**FOXO inhibition in carnitine-supplemented, mTOR-inhibitor-paused mouse blastocysts after 5 days: single-embryo proteome**

Mouse blastocysts were held in a diapause-like pause for five days with the mTOR inhibitor RapaLink-1 and L-carnitine supplementation. They were cultured with or without the FOXO1 inhibitor AS1842856. L-carnitine supports fatty acid import into mitochondria, and FOXO1 is proposed to govern lipid use and energy balance during embryonic dormancy. Each sample is one whole embryo.

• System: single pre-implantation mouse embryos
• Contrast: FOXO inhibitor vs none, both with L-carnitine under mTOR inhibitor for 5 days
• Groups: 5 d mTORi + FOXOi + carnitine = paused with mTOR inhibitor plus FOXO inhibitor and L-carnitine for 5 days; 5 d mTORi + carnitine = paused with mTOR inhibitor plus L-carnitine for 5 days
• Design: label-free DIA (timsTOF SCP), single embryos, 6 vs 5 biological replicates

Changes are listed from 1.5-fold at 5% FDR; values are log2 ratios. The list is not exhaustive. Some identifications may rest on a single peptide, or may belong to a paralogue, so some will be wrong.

Of 4292 proteins compared, 68 were higher and 144 lower in “5 d mTORi + FOXOi + carnitine” than in “5 d mTORi + carnitine”.

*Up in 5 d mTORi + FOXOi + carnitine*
symbol,protein,log2_fold_change
Pdlim4,PDZ and LIM domain protein 4,+2.6
Amot,Angiomotin,+1.8
Kif21a,Kinesin-like protein KIF21A,+1.7
Aldh2,"Aldehyde dehydrogenase, mitochondrial",+1.5
Lrrc20,Leucine-rich repeat-containing protein 20,+1.3
Bdh1,"D-beta-hydroxybutyrate dehydrogenase, mitochondrial",+1.3
Acss1,"Acetyl-coenzyme A synthetase 2-like, mitochondrial",+1.2
Acsl3,Fatty acid CoA ligase Acsl3,+1.2
Pcdh1,Protocadherin 1,+1.1
Ablim1,Actin-binding LIM protein 1,+1.1
Galnt14,Polypeptide N-acetylgalactosaminyltransferase 14,+1.1
Nmrk1,Nicotinamide riboside kinase 1,+1.1
Pts,6-pyruvoyl tetrahydrobiopterin synthase,+1.1
Gosr2,Golgi SNAP receptor complex member 2,+1.1
Morf4l2,Mortality factor 4-like protein 2,+1.0
Fam151a,Protein FAM151A,+1.0
Fn1,Fibronectin,+1.0
Nadk,NAD kinase,+1.0
Bhmt,Betaine--homocysteine S-methyltransferase 1,+1.0
Chdh,"Choline dehydrogenase, mitochondrial",+1.0
Gda,Guanine deaminase,+1.0
Pan3,PAN2-PAN3 deadenylation complex subunit Pan3,+1.0
Rap2c,Ras-related protein Rap-2c,+0.9
Fbxl19,F-box/LRR-repeat protein 19,+0.9
Dmgdh,"Dimethylglycine dehydrogenase, mitochondrial",+0.9
Plekha1,Pleckstrin homology domain-containing family A member 1,+0.9
Aass,"Alpha-aminoadipic semialdehyde synthase, mitochondrial",+0.9
Rabep1,Rab GTPase-binding effector protein 1,+0.9
Dhrs11,Dehydrogenase/reductase SDR family member 11,+0.9
Tubb2a,Tubulin beta-2A chain,+0.8
Ppp1r2,Protein phosphatase inhibitor 2,+0.8
Ccdc127,Coiled-coil domain-containing protein 127,+0.8
Dbi,Acyl-CoA-binding protein,+0.8
Coro7,Coronin-7,+0.8
Gusb,Beta-glucuronidase,+0.8
Epb41l2,Band 4.1-like protein 2,+0.8
Pars2,"Probable proline--tRNA ligase, mitochondrial",+0.8
Nck1,SH2/SH3 adapter protein Nck1,+0.8
Hebp1,Heme-binding protein 1,+0.8
Gbe1,"1,4-alpha-glucan-branching enzyme",+0.8
Naa11,N-alpha-acetyltransferase 11,+0.8
Elmo1,Engulfment and cell motility protein 1,+0.8
Sptbn2,Spectrin beta chain,+0.7
Enah,Protein enabled homolog,+0.7
Cycs,"Cytochrome c, somatic",+0.7
Endod1,Endonuclease domain-containing 1 protein,+0.7
Tbcd,Tubulin-specific chaperone D,+0.7
Timm21,Mitochondrial import inner membrane translocase subunit Tim21,+0.7
Mfge8,Lactadherin,+0.7
Supv3l1,"ATP-dependent RNA helicase SUPV3L1, mitochondrial",+0.7
Ahnak,AHNAK nucleoprotein,+0.7
Acsf2,"Medium-chain acyl-CoA ligase ACSF2, mitochondrial",+0.7
Ldhb,L-lactate dehydrogenase B chain,+0.7
Clybl,"Citramalyl-CoA lyase, mitochondrial",+0.7
Eola1,Protein EOLA1,+0.7
Nhlrc2,NHL repeat-containing protein 2,+0.7
Ctnnb1,Catenin beta-1,+0.7
Ltv1,Protein LTV1 homolog,+0.7
Riox1,Ribosomal oxygenase 1,+0.7
Opa1,"Dynamin-like GTPase OPA1, mitochondrial",+0.7
Qtrt1,Queuine tRNA-ribosyltransferase catalytic subunit 1,+0.6
Ppp2r2a,Serine/threonine-protein phosphatase 2A 55 kDa regulatory subunit B alpha isoform,+0.6
Lgals3,Galectin-3,+0.6
Nasp,Nuclear autoantigenic sperm protein,+0.6
Acsl1,Long-chain-fatty-acid--CoA ligase 1,+0.6
Sco1,"Protein SCO1 homolog, mitochondrial",+0.6
Adat3,Probable inactive tRNA-specific adenosine deaminase-like protein 3,+0.6
Ndufv3,NADH:ubiquinone oxidoreductase core subunit V3,+0.6

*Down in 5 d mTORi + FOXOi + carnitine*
gene,description,log2_fold_change
Amn,Protein amnionless,-5.1
Plod2,"Procollagen-lysine,2-oxoglutarate 5-dioxygenase 2",-3.0
Hspb1,Heat shock protein beta-1,-2.9
Utf1,Undifferentiated embryonic cell transcription factor 1,-2.6
Galnt2,Polypeptide N-acetylgalactosaminyltransferase 2,-2.4
P4ha1,Prolyl 4-hydroxylase subunit alpha-1,-2.4
Lrp2,Low-density lipoprotein receptor-related protein 2,-2.4
Vps33a,Vacuolar protein sorting-associated protein 33A,-2.3
Dnmt3b,DNA (cytosine-5)-methyltransferase 3B,-2.3
Pcbd1,Pterin-4-alpha-carbinolamine dehydratase,-2.2
Tpcn1,Two pore calcium channel protein 1,-2.2
Pgam2,Phosphoglycerate mutase 2,-2.1
Cotl1,Coactosin-like protein,-2.1
Sarg,Specifically androgen-regulated gene protein,-2.0
Oat,"Ornithine aminotransferase, mitochondrial",-2.0
Steap3,Metalloreductase STEAP3,-1.9
Kif2c,Kinesin-like protein KIF2C,-1.9
Gsta1,Glutathione S-transferase A1,-1.8
Maoa,Amine oxidase [flavin-containing] A,-1.8
Ckap4,Cytoskeleton-associated protein 4,-1.8
Serpinh1,Serpin H1,-1.7
Atp6v0a1,V-type proton ATPase 116 kDa subunit a 1,-1.6
Man2b2,Epididymis-specific alpha-mannosidase,-1.6
Ctsz,Cathepsin Z,-1.5
Rcn1,Reticulocalbin-1,-1.5
Csnk1e,Casein kinase I isoform epsilon,-1.5
Enpep,Glutamyl aminopeptidase,-1.4
Srgn,Serglycin,-1.4
Dab2,Disabled homolog 2,-1.4
Colgalt1,Procollagen galactosyltransferase 1,-1.4
Mapk3,Mitogen-activated protein kinase 3,-1.4
Slc28a3,Solute carrier family 28 member 3,-1.3
Gldc,"Glycine dehydrogenase (decarboxylating), mitochondrial",-1.2
Itga3,Integrin alpha-3,-1.2
Smpd1,Sphingomyelin phosphodiesterase,-1.2
Foxo3,Forkhead box protein O3,-1.2
Plod3,Multifunctional procollagen lysine hydroxylase and glycosyltransferase LH3,-1.2
Apoe,Apolipoprotein E,-1.2
Pmm1,Phosphomannomutase 1,-1.2
H1f10,"H1 histone family, member X",-1.2
Ubxn6,UBX domain-containing protein 6,-1.1
Ankzf1,tRNA endonuclease ANKZF1,-1.1
Myo1d,Unconventional myosin-Id,-1.1
Cltb,Clathrin light chain B,-1.1
Snx7,Sorting nexin 7,-1.1
Csrp2,Cysteine and glycine-rich protein 2,-1.1
Cyp51a1,Lanosterol 14-alpha demethylase,-1.1
Stx7,Syntaxin-7,-1.1
Zfpl1,Zinc finger protein-like 1,-1.0
Tacc3,Transforming acidic coiled-coil-containing protein 3,-1.0
Rnf181,E3 ubiquitin-protein ligase RNF181,-1.0
Calcoco1,Calcium-binding and coiled-coil domain-containing protein 1,-1.0
Man2b1,Lysosomal alpha-mannosidase,-1.0
Lrpap1,Alpha-2-macroglobulin receptor-associated protein,-1.0
Pdia6,Protein disulfide-isomerase A6,-1.0
Snx6,Sorting nexin-6,-1.0
Myo6,Unconventional myosin-VI,-1.0
Fscn1,Fascin,-0.9
Cyp2s1,Cytochrome P450 2S1,-0.9
Dnmt3l,DNA (cytosine-5)-methyltransferase 3-like,-0.9
Dnmt3a,DNA (cytosine-5)-methyltransferase 3A,-0.9
Pdia5,Protein disulfide-isomerase A5,-0.9
Hmgb3,High mobility group protein B3,-0.9
Ctsl,Procathepsin L,-0.9
Synj1,Synaptojanin-1,-0.9
Sh3d21,SH3 domain-containing protein 21,-0.9
Lin28a,Protein lin-28 homolog A,-0.9
Slc3a2,Amino acid transporter heavy chain SLC3A2,-0.9
Foxk1,Forkhead box protein K1,-0.9
Sall4,Sal-like protein 4,-0.9
Ppfibp2,Liprin-beta-2,-0.9
Pkn1,Serine/threonine-protein kinase N1,-0.9
Csrp1,Cysteine and glycine-rich protein 1,-0.9
Hsp90b1,Endoplasmin,-0.9
Ncapd2,Condensin complex subunit 1,-0.9
Ppic,Peptidyl-prolyl cis-trans isomerase C,-0.8
H1-0,Histone H1.0,-0.8
Tmed7,Transmembrane emp24 domain-containing protein 7,-0.8
Tbc1d15,TBC1 domain family member 15,-0.8
Slc25a13,"Electrogenic aspartate/glutamate antiporter SLC25A13, mitochondrial",-0.8
Txndc12,Thioredoxin domain-containing protein 12,-0.8
Pdia4,Protein disulfide-isomerase A4,-0.8
Plod1,"Procollagen-lysine,2-oxoglutarate 5-dioxygenase 1",-0.8
Lxn,Latexin,-0.8
Jup,Junction plakoglobin,-0.8
Glul,Glutamine synthetase,-0.8
Map7d1,MAP7 domain-containing protein 1,-0.8
Snx2,Sorting nexin-2,-0.8
Rab8b,Ras-related protein Rab-8B,-0.8
Nid2,Nidogen-2,-0.8
Cdk1,Cyclin-dependent kinase 1,-0.8
Rbm42,RNA-binding protein 42,-0.8
Cgnl1,Cingulin-like protein 1,-0.8
Coa3,"Cytochrome c oxidase assembly factor 3 homolog, mitochondrial",-0.8
Ppat,Amidophosphoribosyltransferase,-0.8
Nck2,Cytoplasmic protein NCK2,-0.7
Fkbp9,Peptidyl-prolyl cis-trans isomerase FKBP9,-0.7
Znf326,DBIRD complex subunit ZNF326,-0.7
Vamp8,Vesicle-associated membrane protein 8,-0.7
Smap2,Stromal membrane-associated protein 2,-0.7
Tex264,Testis-expressed protein 264 homolog,-0.7
Ldlr,Low-density lipoprotein receptor,-0.7
Golm1,Golgi membrane protein 1,-0.7
Pgrmc1,Membrane-associated progesterone receptor component 1,-0.7
Fbp2,"Fructose-1,6-bisphosphatase isozyme 2",-0.7
Gsto1,Glutathione S-transferase omega-1,-0.7
Fkbp8,Peptidyl-prolyl cis-trans isomerase FKBP8,-0.7
Igf2bp1,Insulin-like growth factor 2 mRNA-binding protein 1,-0.7
Niban2,Protein Niban 2,-0.7
Cyth2,Cytohesin-2,-0.7
Slc25a22,Mitochondrial glutamate carrier 1,-0.7
Snx1,Sorting nexin-1,-0.7
Satb2,DNA-binding protein SATB2,-0.6
Ezr,Ezrin,-0.6
Gatad2b,Transcriptional repressor p66-beta,-0.6
Pafah1b3,Platelet-activating factor acetylhydrolase IB subunit alpha1,-0.6
Rab11fip1,Rab11 family-interacting protein 1,-0.6
Myo1c,Unconventional myosin-Ic,-0.6
Dnajb11,DnaJ homolog subfamily B member 11,-0.6
Pdlim7,PDZ and LIM domain protein 7,-0.6
Lss,Lanosterol synthase,-0.6
Cryz,Quinone oxidoreductase,-0.6
Cat,Catalase,-0.6
Pdia3,Protein disulfide-isomerase A3,-0.6
QNG1,Queuosine 5'-phosphate N-glycosylase/hydrolase,-0.6

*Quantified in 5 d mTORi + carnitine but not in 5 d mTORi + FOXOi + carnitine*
gene_name,protein_name,replicates_detected
Dad1,Dolichyl-diphosphooligosaccharide--protein glycosyltransferase subunit DAD1,4/5
Cubn,Cubilin,5/5
Eml1,Echinoderm microtubule-associated protein-like 1,5/5
Dnajc10,DnaJ homolog subfamily C member 10,5/5
Ckap2,Cytoskeleton-associated protein 2,4/5
Plekhg5,Pleckstrin homology domain-containing family G member 5,5/5
Prkci,Protein kinase C iota type,4/5
Mapk9,Mitogen-activated protein kinase 9,4/5
Abcg2,Broad substrate specificity ATP-binding cassette transporter ABCG2,4/5
Misp,Mitotic interactor and substrate of PLK1,4/5
Rab3c/Rab3b,Ras-related protein Rab-3C,4/5
Soat2,Sterol O-acyltransferase 2,4/5
Mgll,Monoglyceride lipase,4/5
Bag2,BAG family molecular chaperone regulator 2,4/5
Eif4ebp2,Eukaryotic translation initiation factor 4E-binding protein 2,5/5
Ano6,Anoctamin-6,4/5
Mttp,Microsomal triglyceride transfer protein large subunit,4/5
S100g,Protein S100-G,5/5
Uevld,Ubiquitin-conjugating enzyme E2 variant 3,4/5

Amnionless drops sharply with the FOXO inhibitor, Lrp2 and Dab2 are lower, and cubilin is not detected in treated embryos. These four make up an endocytic nutrient-uptake system of extraembryonic epithelia. Collagen-processing proteins (the hydroxylases P4ha1 and Plod2, and the chaperone Serpinh1) and the pluripotency-associated Utf1 and Dnmt3b are also lower, while several mitochondrial enzymes of choline and one-carbon metabolism (Chdh, Dmgdh) and ketone body metabolism (Bdh1) are higher; AS1842856 may also have off-target effects.